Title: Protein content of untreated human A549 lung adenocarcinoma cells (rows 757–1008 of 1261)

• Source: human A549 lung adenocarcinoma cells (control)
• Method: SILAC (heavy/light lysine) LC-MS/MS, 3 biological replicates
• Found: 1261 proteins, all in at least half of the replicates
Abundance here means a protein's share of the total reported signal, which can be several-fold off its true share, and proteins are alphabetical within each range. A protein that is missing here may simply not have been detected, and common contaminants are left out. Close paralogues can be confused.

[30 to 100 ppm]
• ABR
• ACOX1
• ADAR
• AGK
• AIP
• ALDH6A1
• AMPD2
• ANXA11
• AP2A1
• API5
• ARFGAP1
• ARHGAP1
• ARL4C
• ARPC1B
• ATAD3A
• BAG2
• BCLAF1
• BTF3
• BZW2
• CALB2
• CAV1
• CCDC25
• CD2AP
• CIAPIN1
• CNN2
• COMT
• COPG2
• COPS2
• COPS3
• COPS7B
• CPPED1
• CUL3
• CYB5B
• CYC1
• DCK
• DIS3
• DLAT
• DNAJC10
• DNAJC5
• DRG1
• DSP
• ECPAS
• EIF3CL/EIF3C
• EIF3M
• EIF4A3
• EPB41L2
• EPHA2
• FAM98B
• FECH
• FH
• FKBP10
• FLOT1
• FLOT2
• FTSJ3
• GBF1
• GFPT1
• GGPS1
• GMPPA
• GMPS
• GNAQ/GNA11/GNA14
• GOLGA4
• GSPT1/GSPT2
• GTPBP4
• HDGFL3
• HERC4
• HIBCH
• HKDC1
• HMGCL
• HMOX2
• HSD17B4
• HSPBP1
• IAH1
• IDH2
• IDI1
• IMPA1
• LRRD1
• MGME1
• MIA3
• MRPL28
• MRPL45
• MRPS35
• MSI2
• MTHFD1L
• MTX2
• MYO5B
• MYO6
• NAPG
• NCBP1
• NDUFA9
• NDUFS1
• NDUFV1
• NDUFV2
• NDUFV3
• NFU1
• NIPSNAP3A
• NMT1
• NNT
• NOP2
• NOSIP
• NQO2
• NRDC
• NT5DC1
• NUCB2
• NUP153
• NUP50
• OPA1
• PAIP1
• PAPSS1
• PARP4
• PDCD10
• PDLIM1
• PDXDC1
• PECR
• PEX19
• PFAS
• PFN1
• PGM2
• PIR
• PLA2G4A
• PNPT1
• POR
• PPM1G
• PPME1
• PPP1R12A
• PPP3CA/PPP3CB
• PRKCA/PRKCB
• PSMD14
• PYM1
• Q6ZSR9 (Uncharacterized protein FLJ45252)
• RAB32
• RAB3GAP1
• RBMX/RBMXL1/RBMXL2
• RDH11
• RMDN1
• RNF213
• RPAP3
• SCFD1
• SCP2
• SDSL
• SEPHS1
• SEPTIN10
• SERBP1
• SLC25A24
• SLK
• SMC3
• SNRPB2
• SNX1
• SNX5
• SPAG7
• SRPRB
• STAU1
• STT3B
• TATDN1
• TFG
• TGOLN2
• THOC2
• THOP1
• THRAP3
• THUMPD1
• TIA1
• TIMM44
• TJP1
• TMX2
• TOMM40
• TPR
• TSFM
• TXNL1
• UBAP2
• UBFD1
• UCHL5
• UFD1
• USP8
• VPS35L
• VPS37A
• VTA1
• WASH4P/WASHC1/WASH2P/…
• WASHC2C/WASHC2A
• WNK1
• XRN2
• YTHDF3
• ZC3HAV1

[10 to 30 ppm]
• ACIN1
• ACOT9
• ADK
• AP1G1
• ARMC10
• BAG3
• BCAT2
• BCL10
• BPNT1
• CDK5
• CNOT1
• CNTN1
• COPS4
• CSNK1A1/CSNK1A1L
• DCUN1D5
• DHX29
• DIAPH1
• DNAJB11
• EIF2D
• ENO2
• ENOPH1
• EPS15L1
• ERC1
• EXOC4
• FHL1
• FHL2
• GALNT2
• GEMIN5
• GET3
• GLG1
• GNPDA1
• HSDL2
• IST1
• LIMCH1
• LNPEP
• MACF1
• MAGT1
• MBNL1
• MRPL39
• MSH6
• MYO18A
• NPEPL1
• NTMT1
• OGDH
• OSGEP
• OXSR1
• PARK7
• PCMT1
• PRPF31
• PRPF6
• PRRC2C
• PSME4
• PUS1
• RAB23
• RBBP4
• RPRD1B
• RSU1
• SEC13
• SHMT1
• SMC2
• STK24/STK25/STK26
• SYNRG
• TBL1XR1/TBL1X/TBL1Y
• TBL2
• TNKS1BP1
• TNPO1
• TRMT10C
• TRNT1
• TSNAX
• UMPS
• YTHDF1